== PF3D7_0108700, Secreted ookinete protein, putative in Plasmodium falciparum ==

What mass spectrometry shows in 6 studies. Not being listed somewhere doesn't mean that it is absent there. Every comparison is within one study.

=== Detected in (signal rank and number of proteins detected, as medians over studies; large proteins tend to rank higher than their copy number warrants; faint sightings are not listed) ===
- gametocytes; rank 480 of 4300 (1 study)
- cultured cells (Plasmodium falciparum with Homo sapiens); rank 730 of 2500 (1 study)
- cultured cells; rank 930 of 3800 (2 studies, 870 to 990)
- stage V gametocytes; rank 800 of 2300 (1 study)
- asexual blood stage (Plasmodium falciparum with Homo sapiens); rank 2000 of 5900 (1 study)

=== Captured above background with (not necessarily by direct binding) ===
- rapalog-induced miniTurbo recruitment to PfVAP vs no rapalog — streptavidin pull-downs from Plasmodium falciparum 3D7 blood-stage parasites expressing 2xFKBP-PfVAP and FRB-miniTurbo — 3.2× (n=3)